# Protein GrpE (grpE) in Escherichia coli [P09372]

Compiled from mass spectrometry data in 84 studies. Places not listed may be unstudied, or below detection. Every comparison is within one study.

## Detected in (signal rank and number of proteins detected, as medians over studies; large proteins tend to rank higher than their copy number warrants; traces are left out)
cultured cells (Escherichia coli with Escherichia virus T7)	#130 of 2700 (1 study)
cultured cells (Escherichia coli with Eggerthella lenta)	#120 of 1300 (1 study)
cultured cells (Escherichia coli with Escherichia phage hildybeyeler)	#170 of 2400 (1 study)
cultured cells	#200 of 1600 (71 studies, middle half 140 to 260)
adhered cells	#230 of 1000 (1 study)
cultured cells (Escherichia coli with Piromyces finnis)	#280 of 1600 (1 study)
biofilm	#370 of 2100 (2 studies, 340 to 410)
SNU-C5 cells (Homo sapiens with Escherichia coli)	#5100 of 9100 (1 study)

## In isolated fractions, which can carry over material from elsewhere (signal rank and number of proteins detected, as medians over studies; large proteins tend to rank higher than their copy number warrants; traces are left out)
cultured cells, soluble high molecular weight fraction	#59 of 1800 (1 study)
cultured cells, 20S particles	#140 of 1100 (1 study)
cultured cells, insoluble fraction	#190 of 2000 (2 studies, 140 to 240)
cultured cells, soluble fraction	#210 of 2100 (1 study)
cultured cells, Tris-soluble fraction	#160 of 830 (1 study)
cultured cells, 30S ribosomal particles	#220 of 1000 (1 study)
cultured cells, cell surface	#180 of 700 (1 study)
cultured cells, protein aggregates	#420 of 2400 (1 study)
cultured cells, OOPS interphase	#280 of 1100 (1 study)
culture medium (Escherichia phage lambda with Escherichia coli)	#350 of 1500 (1 study)
cultured cells, 40S particles	#300 of 1000 (1 study)

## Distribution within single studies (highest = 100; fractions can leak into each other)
fractions of cultured cells: Tris-soluble fraction 100, Tris/Triton X-100-soluble fraction 22

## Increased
dnaKJ deletion vs wild type [Escherichia coli MG1655 cells grown in LB]: 6.2× (n=2)
dnaKJ and lon deletion vs wild type [Escherichia coli MG1655 cells grown in LB]: 7.5× (n=2)
CP4-57 prophage deletion vs wild type, mid-log in LB [Escherichia coli MG1655 cultures]: 1.5× (n=3)
editing-deficient IleRS vs wild-type IleRS, both with clpB deletion and valine added [Escherichia coli K-12 cells]: 4.4× (n=4)
editing-deficient IleRS vs wild-type IleRS, both with clpB deletion and norvaline added [Escherichia coli K-12 cells]: 2.3× (n=4)
valine added vs no addition, editing-deficient IleRS with clpB deletion [Escherichia coli K-12 cells]: 2.9× (n=4)
norvaline added vs no addition, editing-deficient IleRS with clpB deletion [Escherichia coli K-12 cells]: 1.9× (n=4); this study has 2 more such comparisons
early stationary phase vs exponential phase [Escherichia coli K-12 DH5α cells grown in M9LB medium]: 1.7× (n=3)
lon E240K suppressor vs rnpA49 parent, both at 40 C [Escherichia coli K-12 MG1655 cultures]: 1.3× (n=2)
0.5 mM IPTG vs no IPTG, phaB plasmid [engineered E. coli strain MX203 cultures]: 1.6× (n=3)
EPEC-0 infection (2 h) vs uninfected [human SNU-C5 colorectal cancer cells]: 7.7× (n=2)
EPEC-1 infection (2 h) vs uninfected [human SNU-C5 colorectal cancer cells]: 38× (n=2)
EPEC-2 infection (2 h) vs uninfected [human SNU-C5 colorectal cancer cells]: 33× (n=2)
EPEC-1 TirAA infection (2 h) vs uninfected [human SNU-C5 colorectal cancer cells]: 47× (n=2)

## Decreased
90 min outgrowth vs stationary phase (0 min) [Escherichia coli K-12 cells growing in LB]: 1.6× (n=2)
0.95 mM glyphosate from start (chronic) vs vehicle control [Escherichia coli K-12 MG1655 cultures in minimal medium]: 2× (n=3)
K4M-derived strains (cnFDH) vs K4e parent (psFDH), during mevalonate production [formatotrophic engineered Escherichia coli strains carrying a mevalonate pathway plasmid, grown on formate and glucose]: 1.6× (n=4)
evolved K4Me1 vs K4e parental strain, during mevalonate production [engineered formatotrophic Escherichia coli K4 strains carrying the mevalonate pathway plasmid]: 1.8× (n=4)
evolved K4Me2 vs K4e parental strain, during mevalonate production [engineered formatotrophic Escherichia coli K4 strains carrying the mevalonate pathway plasmid]: 1.8× (n=4)
K4M* strain vs K4e parental strain [engineered formatotrophic Escherichia coli K4 strains]: 1.6× (n=3)
evolved K4Me2 vs K4e parental strain [engineered formatotrophic Escherichia coli K4 strains]: 2× (n=3)

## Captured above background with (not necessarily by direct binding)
Resc4 pull-down vs column without bait [soluble lysate of Escherichia coli on Ni-NTA columns]: 3.8× (n=2)
DXPS-ABP 1 adduct pull-down vs biotin control [pull-downs from Escherichia coli MG1655 lysate with immobilized DXPS-ABP 1 adducts]: 4.6× (n=3, technical repeats)

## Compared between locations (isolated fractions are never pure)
Tris/Triton X-100-soluble fraction vs Tris-soluble fraction [Escherichia coli K-12 MG1655 cells grown in LB to early stationary phase]: 3.1× lower (n=3)
outer membrane vesicles vs parent whole bacteria [Escherichia coli cultured cells]: 11× lower (n=3)